CDC73 – Cell division cycle 73 in Bos taurus [E1BPQ8]

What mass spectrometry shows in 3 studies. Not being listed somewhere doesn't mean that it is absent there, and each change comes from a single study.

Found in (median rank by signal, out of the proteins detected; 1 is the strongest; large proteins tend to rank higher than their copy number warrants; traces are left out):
MDBK cells  #1200 of 3100 (1 study)
MDBK cells (Bos taurus with Caprine alphaherpesvirus 1)  #1200 of 3100 (1 study)
myoblasts  #2500 of 4800 (1 study)
granulosa cells  #2900 of 4100 (1 study)

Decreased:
conventional differentiation medium vs undifferentiated myoblasts in myoblast medium — primary bovine myoblast lines derived from skeletal muscle and expanded in culture — 1.4× (n=2)